# Sus scrofa DES (Desmin)

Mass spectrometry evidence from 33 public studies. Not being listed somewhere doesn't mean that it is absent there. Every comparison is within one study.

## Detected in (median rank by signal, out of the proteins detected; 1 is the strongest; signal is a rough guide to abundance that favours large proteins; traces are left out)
  longissimus dorsi muscle [#6 of 5100 (1 study)]
  small intestine submucosa [#10 of 1300 (1 study)]
  right atrium [#20 of 5200 (1 study)]
  heart [#12 of 1700 (3 studies, 11 to 18)]
  heart [#12 of 1400 (1 study)]
  left atrium [#25 of 5200 (1 study)]
  heart left ventricle [#14 of 1300 (1 study)]
  lung lower lobe [#32 of 3200 (1 study)]
  lung [#35 of 2800 (2 studies, 34 to 36)]
  lung upper lobe [#39 of 2900 (1 study)]
  skeletal muscle (thigh) [#32 of 1700 (1 study)]
  skeletal muscle (upper arm) [#36 of 1600 (1 study)]
  skeletal muscle [#42 of 1800 (4 studies, 29 to 78)]
  vocal fold [#40 of 1600 (1 study)]
  right ventricle [#77 of 5000 (1 study)]
  left ventricle [#90 of 5000 (1 study)]
  duodenum [#83 of 3500 (1 study)]
  lung [#110 of 4200 (2 studies, 78 to 150)]
  stomach fundus [#86 of 2400 (1 study)]
  triceps brachii muscle [#56 of 950 (1 study)]
  biceps femoris muscle [#57 of 910 (1 study)]
  glomerulus [#70 of 1400 (1 study)]
  cecum [#120 of 3500 (1 study)]
  skeletal muscle [#64 of 780 (1 study)]
  proximal colon [#140 of 3500 (1 study)]
  stomach pylorus [#170 of 3000 (1 study)]
  distal colon [#200 of 3200 (1 study)]
  fermented sausage (Sus scrofa with Lactococcus lactis) [#150 of 1900 (1 study)]
  endometrium [#450 of 5100 (1 study)]
  ileum [#380 of 3300 (1 study)]
  kidney [#530 of 3300 (1 study)]
  muscle satellite cells [#480 of 2700 (1 study)]
  jejunum [#430 of 1300 (1 study)]
  artery [#570 of 2100 (1 study)]
  jejunum (Sus scrofa domesticus with Porcine epidemic diarrhea virus) [#500 of 1300 (1 study)]
  liver [#870 of 3700 (2 studies, 850 to 900)]
  pancreas [#1300 of 6500 (2 studies, 480 to 2200)]
  adenohypophysis [#1100 of 2600 (1 study)]
  airway leukocytes [#1100 of 2400 (1 study)]
  liver [#910 of 1500 (1 study)]
  pancreatic ductal organoids [#3600 of 8300 (1 study)]
  caudate nucleus [#3300 of 5100 (1 study)]
  cerebral cortex [#3100 of 4600 (1 study)]

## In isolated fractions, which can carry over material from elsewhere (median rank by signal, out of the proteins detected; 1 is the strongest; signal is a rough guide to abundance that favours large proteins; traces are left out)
  stomach, extracellular matrix [#2 of 560 (1 study)]
  stomach, decellularized extracellular matrix [#2 of 310 (1 study)]
  heart, extracellular matrix [#11 of 530 (1 study)]
  small intestine, extracellular matrix [#15 of 700 (1 study)]
  small intestine, decellularized extracellular matrix [#13 of 320 (1 study)]
  meat exudate, peptides below 10 kDa [#15 of 99 (1 study)]
  esophagus, decellularized extracellular matrix [#15 of 93 (1 study)]
  artery, decellularized extracellular matrix [#180 of 2400 (1 study)]

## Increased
  exudate from pork longissimus lumborum muscle, peptides below 10 kDa | storage at 10 C for 72 hours vs fresh | 3.3x (n=3)
  satellite cells isolated from skeletal muscle of 3-day-old pigs and expanded in culture | differentiated vs proliferating, DMD | 1.8x (n=4)
  skeletal muscle of domestic pigs | DMD exon 52 deletion vs wild type, 4 months old | 2x (n=4)

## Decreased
  exudate from pork longissimus lumborum muscle, peptides below 10 kDa | storage at -2 C for 25 days vs fresh | 16x (n=3)
  exudate from pork longissimus lumborum muscle, peptides below 10 kDa | storage at 4 C for 15 days vs fresh | 130x (n=3)

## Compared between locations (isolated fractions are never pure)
  heart tissue biopsies of pigs | right atrium vs right ventricle | 2.3x higher (n=3)